SF3A1, Splicing factor 3A subunit 1 isoform 1, Callithrix jacchus [F6QQU4]

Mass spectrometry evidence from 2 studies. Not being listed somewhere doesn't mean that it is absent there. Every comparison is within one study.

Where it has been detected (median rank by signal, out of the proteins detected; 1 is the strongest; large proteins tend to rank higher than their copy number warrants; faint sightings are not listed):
  testis: no. 890 of 2500 (1 study)
  testicular peritubular cells: no. 1100 of 2200 (1 study)

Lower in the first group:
  immortalized marmoset testicular peritubular cells (iMKTPC) in culture; bleomycin (25 µg/ml, 24 h, analysed after 10 days) vs DMSO vehicle: 1.8x (n=4)